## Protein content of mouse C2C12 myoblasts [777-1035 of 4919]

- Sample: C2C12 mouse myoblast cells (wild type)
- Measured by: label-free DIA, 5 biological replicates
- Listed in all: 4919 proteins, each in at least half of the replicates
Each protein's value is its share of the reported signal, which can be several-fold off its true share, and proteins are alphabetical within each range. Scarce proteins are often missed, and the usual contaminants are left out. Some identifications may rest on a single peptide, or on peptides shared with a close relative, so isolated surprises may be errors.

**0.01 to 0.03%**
- Aarsd1, Alanyl-tRNA editing protein Aarsd1 [Q3THG9]
- Abcf2, ATP-binding cassette sub-family F member 2 [Q99LE6]
- Acat1, Acetyl-CoA acetyltransferase, mitochondrial [Q8QZT1]
- Acsl3, Fatty acid CoA ligase Acsl3 [Q9CZW4]
- Aif1l, Allograft inflammatory factor 1-like [Q9EQX4]
- Ak3, GTP:AMP phosphotransferase AK3, mitochondrial [Q9WTP7]
- Akr1b8, Aldose reductase-related protein 2 [P45377]
- Aldh9a1, 4-trimethylaminobutyraldehyde dehydrogenase [Q9JLJ2]
- Anxa11, Annexin A11 [P97384]
- Ap1m1, AP-1 complex subunit mu-1 [P35585]
- Api5, Apoptosis inhibitor 5 [O35841]
- Arpin, Arpin [Q9D0A3]
- Atp2a2, Sarcoplasmic/endoplasmic reticulum calcium ATPase 2 [O55143]
- Atp5f1e, ATP synthase F(1) complex subunit epsilon, mitochondrial [P56382]
- Atp5mk, ATP synthase F(0) complex subunit k, mitochondrial [Q78IK2]
- Atp6v1c1, V-type proton ATPase subunit C 1 [Q9Z1G3]
- Atp6v1e1, V-type proton ATPase subunit E 1 [P50518]
- Bclaf1, Bcl-2-associated transcription factor 1 [Q8K019]
- Bms1, BMS1 homolog, ribosome assembly protein (Yeast) [Q6PGF5]
- Bzw2, eIF5-mimic protein 1 [Q91VK1]
- Canx, Calnexin [P35564]
- Carhsp1, Calcium-regulated heat stable protein 1 [Q9CR86]
- Cars1, Cysteine--tRNA ligase, cytoplasmic [Q9ER72]
- Cbr1, Carbonyl reductase [NADPH] 1 [P48758]
- Cbr3, Carbonyl reductase [NADPH] 3 [Q8K354]
- Cbx3, Chromobox protein homolog 3 [P23198]
- Ccdc124, Coiled-coil domain-containing protein 124 [Q9D8X2]
- Chchd2, Coiled-coil-helix-coiled-coil-helix domain-containing protein 2 [Q9D1L0]
- Chrac1, Chromatin accessibility complex protein 1 [Q9JKP8]
- Cisd1, CDGSH iron-sulfur domain-containing protein 1 [Q91WS0]
- Cnbp, CCHC-type zinc finger nucleic acid binding protein [P53996]
- Cnpy2, Protein canopy homolog 2 [Q9QXT0]
- Col3a1, Collagen alpha-1(III) chain [P08121]
- Colgalt1, Procollagen galactosyltransferase 1 [Q8K297]
- Commd6, COMM domain-containing protein 6 [Q3V4B5]
- Cops2, COP9 signalosome complex subunit 2 [P61202]
- Cops6, COP9 signalosome complex subunit 6 [O88545]
- Cops8, COP9 signalosome complex subunit 8 [Q8VBV7]
- Cox7c, Cytochrome c oxidase subunit 7C, mitochondrial [P17665]
- Cpne3, Copine-3 [Q8BT60]
- Crybg1, Crystallin beta-gamma domain containing 1 [A0A0G2JG52]
- Csrp1, Cysteine and glycine-rich protein 1 [P97315]
- Ctsz, Cathepsin Z [Q9WUU7]
- Cyb5a, Cytochrome b5 [P56395]
- Cyb5b, Cytochrome b5 type B [Q9CQX2]
- Dazap1, DAZ-associated protein 1 [Q9JII5]
- Ddt, D-dopachrome decarboxylase [O35215]
- Ddx17, Probable ATP-dependent RNA helicase DDX17 [Q501J6]
- Decr1, 2,4-dienoyl-CoA reductase [(3E)-enoyl-CoA-producing], mitochondrial [Q9CQ62]
- Dhfr, Dihydrofolate reductase [P00375]
- Dnaja1, DnaJ homolog subfamily A member 1 [P63037]
- Dnm1l, Dynamin-1-like protein [Q8K1M6]
- Dut, Deoxyuridine 5'-triphosphate nucleotidohydrolase [Q9CQ43]
- Dync1i2, Cytoplasmic dynein 1 intermediate chain 2 [O88487]
- Dync1li1, Cytoplasmic dynein 1 light intermediate chain 1 [Q8R1Q8]
- Eif3j1/Eif3j2, Eukaryotic translation initiation factor 3 subunit J-A [Q3UGC7]
- Emc6, ER membrane protein complex subunit 6 [Q9CQW0]
- Epb41l2, Band 4.1-like protein 2 [O70318]
- Epha2, Ephrin type-A receptor 2 [Q03145]
- Erp29, Endoplasmic reticulum resident protein 29 [P57759]
- Erp44, Endoplasmic reticulum resident protein 44 [Q9D1Q6]
- Esyt2, Extended synaptotagmin-2 [Q3TZZ7]
- Ethe1, Persulfide dioxygenase ETHE1, mitochondrial [Q9DCM0]
- Ewsr1, RNA-binding protein EWS [Q61545]
- FAM120A, Constitutive coactivator of PPAR-gamma-like protein 1 [Q6A0A9]
- Fam162a, Protein FAM162A [Q9D6U8]
- Farsb, Phenylalanine--tRNA ligase beta subunit [Q9WUA2]
- Fdxr, NADPH:adrenodoxin oxidoreductase, mitochondrial [Q61578]
- Fen1, Flap endonuclease 1 [Q91Z50]
- Fhl3, Four and a half LIM domains protein 3 [Q9R059]
- Fkbp2, Peptidyl-prolyl cis-trans isomerase FKBP2 [P45878]
- Fkbp3, Peptidyl-prolyl cis-trans isomerase FKBP3 [Q62446]
- Flii, Protein flightless-1 homolog [Q9JJ28]
- Fth1, Ferritin heavy chain [P09528]
- Gaa, Lysosomal alpha-glucosidase [P70699]
- Gcn1, Stalled ribosome sensor GCN1 [E9PVA8]
- Get3, ATPase GET3 [O54984]
- Glrx3, Glutaredoxin-3 [Q9CQM9]
- Gna11, Guanine nucleotide-binding protein subunit alpha-11 [P21278]
- Gnai2, Guanine nucleotide-binding protein G(i) subunit alpha-2 [P08752]
- Gnpda1, Glucosamine-6-phosphate deaminase 1 [O88958]
- Gns, N-acetylglucosamine-6-sulfatase [Q8BFR4]
- Gorasp2, Golgi reassembly-stacking protein 2 [Q99JX3]
- Gps1, G protein pathway suppressor 1 [G3UXW9]
- Grhpr, Glyoxylate reductase/hydroxypyruvate reductase [Q91Z53]
- Grpel1, GrpE protein homolog 1, mitochondrial [Q99LP6]
- Gsr, Glutathione reductase, mitochondrial [P47791]
- Hadh, Hydroxyacyl-coenzyme A dehydrogenase, mitochondrial [Q61425]
- Hddc2, 5'-deoxynucleotidase HDDC2 [Q3SXD3]
- Hgs, Hepatocyte growth factor-regulated tyrosine kinase substrate [Q99LI8]
- Hk2, Hexokinase-2 [O08528]
- Hmgb2, High mobility group protein B2 [P30681]
- Hsd17b12, Very-long-chain 3-oxoacyl-CoA reductase [O70503]
- Hsd17b4, Peroxisomal multifunctional enzyme type 2 [P51660]
- Huwe1, E3 ubiquitin-protein ligase HUWE1 [Q7TMY8]
- Iars2, Isoleucine--tRNA ligase, mitochondrial [Q8BIJ6]
- Idh3g, Isocitrate dehydrogenase [NAD] subunit gamma 1, mitochondrial [P70404]
- Ikbkb, Inhibitor of nuclear factor kappa-B kinase subunit beta [O88351]
- Ilf2, Interleukin enhancer-binding factor 2 [Q9CXY6]
- Ilf3, Interleukin enhancer-binding factor 3 [Q9Z1X4]
- Ipo9, Importin-9 [Q91YE6]
- Itga3, Integrin alpha-3 [Q62470]
- Jpt2, Jupiter microtubule associated homolog 2 [Q6PGH2]
- Kank2, KN motif and ankyrin repeat domain-containing protein 2 [Q8BX02]
- Khdrbs1, KH domain-containing, RNA-binding, signal transduction-associated protein 1 [Q60749]
- Lims1, LIM and senescent cell antigen-like-containing domain protein 1 [Q99JW4]
- Lnpep, Leucyl-cystinyl aminopeptidase [Q8C129]
- Lonp1, Lon protease homolog, mitochondrial [Q8CGK3]
- Lsm3, U6 snRNA-associated Sm-like protein LSm3 [P62311]
- Mad2l1, Mitotic spindle assembly checkpoint protein MAD2A [Q9Z1B5]
- Man2a1, Alpha-mannosidase 2 [P27046]
- Manf, Mesencephalic astrocyte-derived neurotrophic factor [Q9CXI5]
- Map1b, Microtubule-associated protein 1B [P14873]
- Map2k1, Dual specificity mitogen-activated protein kinase kinase 1 [P31938]
- Mcm5, DNA replication licensing factor MCM5 [P49718]
- Me1, NADP-dependent malic enzyme [P06801]
- Mon2, Protein MON2 homolog [B9EKJ3]
- Mrto4, mRNA turnover protein 4 homolog [Q9D0I8]
- Mtatp8, ATP synthase F(0) complex subunit 8 [P03930]
- Mydgf, Myeloid-derived growth factor [Q9CPT4]
- Myo18a, Unconventional myosin-XVIIIa [Q9JMH9]
- Nab2, NGFI-A-binding protein 2 [Q61127]
- Napa, Alpha-soluble NSF attachment protein [Q9DB05]
- Ncbp1, Nuclear cap-binding protein subunit 1 [Q3UYV9]
- Ndufa4, Cytochrome c oxidase subunit NDUFA4 [Q62425]
- Ndufs1, NADH-ubiquinone oxidoreductase 75 kDa subunit, mitochondrial [Q91VD9]
- Nedd8, Ubiquitin-like protein NEDD8 [P29595]
- Nek7, Serine/threonine-protein kinase Nek7 [Q9ES74]
- Nfu1, NFU1 iron-sulfur cluster scaffold homolog, mitochondrial [Q9QZ23]
- Notch2, Neurogenic locus notch homolog protein 2 [O35516]
- Nsdhl, Sterol-4-alpha-carboxylate 3-dehydrogenase, decarboxylating [Q9R1J0]
- Nsf, Vesicle-fusing ATPase [P46460]
- Nudcd1, NudC domain-containing protein 1 [Q6PIP5]
- Nudt5, ADP-sugar pyrophosphatase [Q9JKX6]
- Nxn, Nucleoredoxin [P97346]
- Osbpl3, Oxysterol-binding protein [D3Z194]
- Ostf1, Osteoclast-stimulating factor 1 [Q62422]
- P4ha2, Prolyl 4-hydroxylase subunit alpha-2 [Q60716]
- Pabpc4, Polyadenylate-binding protein [Q6PHQ9]
- Pak2, Serine/threonine-protein kinase PAK 2 [Q8CIN4]
- Pak3, Serine/threonine-protein kinase PAK 3 [Q61036]
- Pbdc1, Protein PBDC1 [Q9D0B6]
- Pdap1, 28 kDa heat- and acid-stable phosphoprotein [Q3UHX2]
- Pepd, Xaa-Pro dipeptidase [Q11136]
- Pfdn1, Prefoldin subunit 1 [Q9CWM4]
- Pfdn5, Prefoldin subunit 5 [Q9WU28]
- Pgp, Glycerol-3-phosphate phosphatase [Q8CHP8]
- Pgrmc1, Membrane-associated progesterone receptor component 1 [O55022]
- Phospho1, Phosphoethanolamine/phosphocholine phosphatase [Q8R2H9]
- Pin1, Peptidyl-prolyl cis-trans isomerase NIMA-interacting 1 [Q9QUR7]
- Pla2g4a, Cytosolic phospholipase A2 [P47713]
- Plin4, Perilipin 4 [A0A571BEC9]
- Pmpcb, Mitochondrial-processing peptidase subunit beta [Q9CXT8]
- Pnp, Purine nucleoside phosphorylase [P23492]
- Polr2b, DNA-directed RNA polymerase II subunit RPB2 [Q8CFI7]
- Ppil1, Peptidyl-prolyl cis-trans isomerase-like 1 [Q9D0W5]
- Ppp1r7, Protein phosphatase 1 regulatory subunit 7 [Q3UM45]
- Ppp2r2a, Serine/threonine-protein phosphatase 2A 55 kDa regulatory subunit B alpha isoform [Q6P1F6]
- Ppp3ca, Protein phosphatase 3 catalytic subunit alpha [P63328]
- Prkacb, cAMP-dependent protein kinase catalytic subunit beta [P68181]
- Prkar2b, cAMP-dependent protein kinase type II-beta regulatory subunit [P31324]
- Prkcsh, Glucosidase 2 subunit beta [O08795]
- Prmt5, Protein arginine N-methyltransferase 5 [Q8CIG8]
- Prpf8, Pre-mRNA-processing-splicing factor 8 [Q99PV0]
- Psph, Phosphoserine phosphatase [Q99LS3]
- Ptpa, Serine/threonine-protein phosphatase 2A activator [P58389]
- Puf60, Poly(U)-binding-splicing factor PUF60 [Q3UEB3]
- Pycr2, Pyrroline-5-carboxylate reductase 2 [Q922Q4]
- Pycr3, Pyrroline-5-carboxylate reductase 3 [Q9DCC4]
- Pygb, Glycogen phosphorylase, brain form [Q8CI94]
- Qki, KH domain-containing RNA-binding protein QKI [Q9QYS9]
- Rab10, Ras-related protein Rab-10 [P61027]
- Rab13, Ras-related protein Rab-13 [Q9DD03]
- Rab14, Ras-related protein Rab-14 [Q91V41]
- Rab21, Ras-related protein Rab-21 [P35282]
- Rab22a, Ras-related protein Rab-22A [P35285]
- Rad23a, UV excision repair protein RAD23 homolog A [P54726]
- Ranbp9, Ran-binding protein 9 [P69566]
- Rbbp4, Histone-binding protein RBBP4 [Q60972]
- Rbm14, RNA-binding protein 14 [Q8C2Q3]
- Rbm39, RNA-binding protein 39 [Q8VH51]
- Rcc1, Regulator of chromosome condensation [Q8VE37]
- Rhoa, Transforming protein RhoA [Q9QUI0]
- Rnf166, E3 ubiquitin-protein ligase RNF166 [Q3U9F6]
- Rnmt, mRNA cap guanine-N(7) methyltransferase [Q9D0L8]
- Rnpep, Aminopeptidase B [Q8VCT3]
- Rock2, Rho-associated protein kinase 2 [P70336]
- Rtn3, Reticulon-3 [Q9ES97]
- Samhd1, Deoxynucleoside triphosphate triphosphohydrolase SAMHD1 [Q60710]
- Samm50, Sorting and assembly machinery component 50 homolog [Q8BGH2]
- Scamp3, Secretory carrier-associated membrane protein 3 [O35609]
- Sec11a, Signal peptidase complex catalytic subunit SEC11A [Q9R0P6]
- Sec13, Protein SEC13 homolog [Q9D1M0]
- Sec24c, Sec24 related gene family, member C (S. cerevisiae) [G3X972]
- Sec61b, Protein transport protein Sec61 subunit beta [Q9CQS8]
- Sec63, Translocation protein SEC63 homolog [Q8VHE0]
- Serpinb1a, Leukocyte elastase inhibitor A [Q9D154]
- Sf3a1, Splicing factor 3A subunit 1 [Q8K4Z5]
- Sf3b1, Splicing factor 3B subunit 1 [Q99NB9]
- Sfxn1, Sideroflexin-1 [Q99JR1]
- Sfxn3, Sideroflexin-3 [Q91V61]
- Sh3bgrl3, SH3 domain-binding glutamic acid-rich-like protein 3 [Q91VW3]
- Sh3gl1, Endophilin-A2 [Q62419]
- Slk, STE20-like serine/threonine-protein kinase [O54988]
- Smap1, Stromal membrane-associated protein 1 [Q91VZ6]
- Smc2, Structural maintenance of chromosomes protein 2 [Q8CG48]
- Smg9, Nonsense-mediated mRNA decay factor SMG9 [Q9DB90]
- Snrnp200, U5 small nuclear ribonucleoprotein 200 kDa helicase [Q6P4T2]
- Snrpa1, U2 small nuclear ribonucleoprotein A' [P57784]
- Snrpd1, Small nuclear ribonucleoprotein Sm D1 [P62315]
- Snrpe, Small nuclear ribonucleoprotein E [P62305]
- Snrpf, Small nuclear ribonucleoprotein F [P62307]
- Snx1, Sorting nexin-1 [Q9WV80]
- Snx6, Sorting nexin-6 [Q6P8X1]
- Snx9, Sorting nexin-9 [Q91VH2]
- Sod2, Superoxide dismutase [Mn], mitochondrial [P09671]
- Son, Son DNA binding protein [H9KV00]
- Sqor, Sulfide:quinone oxidoreductase, mitochondrial [Q9R112]
- Ssr4, Translocon-associated protein subunit delta [Q62186]
- Steap3, Metalloreductase STEAP3 [Q8CI59]
- Strap, Serine-threonine kinase receptor-associated protein [Q9Z1Z2]
- Stt3a, Dolichyl-diphosphooligosaccharide--protein glycosyltransferase subunit STT3A [P46978]
- Sucla2, Succinate--CoA ligase [ADP-forming] subunit beta, mitochondrial [Q9Z2I9]
- Sugt1, Protein SGT1 homolog [Q9CX34]
- Sumo1, Small ubiquitin-related modifier 1 [P63166]
- Tbcb, Tubulin-folding cofactor B [Q9D1E6]
- Tcerg1, Transcription elongation regulator 1 [Q8CGF7]
- Tfg, TFG protein [Q9Z1A1]
- Them6, Protein THEM6 [Q80ZW2]
- Timm8a1, Mitochondrial import inner membrane translocase subunit Tim8 A [Q9WVA2]
- Tm9sf3, Transmembrane 9 superfamily member 3 [Q9ET30]
- Tmem43, Transmembrane protein 43 [Q9DBS1]
- Tmem70, Transmembrane protein 70, mitochondrial [Q921N7]
- Tmx3, Protein disulfide-isomerase TMX3 [Q8BXZ1]
- Tnpo1, Transportin-1 [Q8BFY9]
- Tns1, Tensin 1 [A0A087WQM0]
- Tomm40, Mitochondrial import receptor subunit TOM40 homolog [Q9QYA2]
- Top2b, DNA topoisomerase 2-beta [Q64511]
- Tpm2, Tropomyosin beta chain [A2AIM4]
- Tra2b, Transformer-2 protein homolog beta [P62996]
- Twf2, Twinfilin-2 [Q9Z0P5]
- U2af2, Splicing factor U2AF 65 kDa subunit [P26369]
- Uba3, NEDD8-activating enzyme E1 catalytic subunit [Q8C878]
- Ube2z, Ubiquitin-conjugating enzyme E2 Z [Q3UE37]
- Ufm1, Ubiquitin-fold modifier 1 [P61961]
- Umps, Uridine 5'-monophosphate synthase [P13439]
- Uqcr10, Cytochrome b-c1 complex subunit 9 [Q8R1I1]
- Uqcrq, Cytochrome b-c1 complex subunit 8 [Q9CQ69]
- Usp9x, Ubiquitin carboxyl-terminal hydrolase 9X [P70398]
- Vapa, Vesicle-associated membrane protein-associated protein A [Q9WV55]
- Vps29, Vacuolar protein sorting-associated protein 29 [Q9QZ88]
- Vps4b, Vacuolar protein sorting-associated protein 4B [P46467]
- Wars1, Tryptophan--tRNA ligase, cytoplasmic [P32921]
- Wbp2, WW domain-binding protein 2 [P97765]
- Wdr77, Methylosome protein WDR77 [Q99J09]
- Wrnip1, ATPase WRNIP1 [Q91XU0]
- Xrcc5, X-ray repair cross-complementing protein 5 [P27641]
- Yars1, Tyrosine--tRNA ligase [A2A7S7]
- Zng1, Zinc-regulated GTPase metalloprotein activator 1 [Q8VEH6]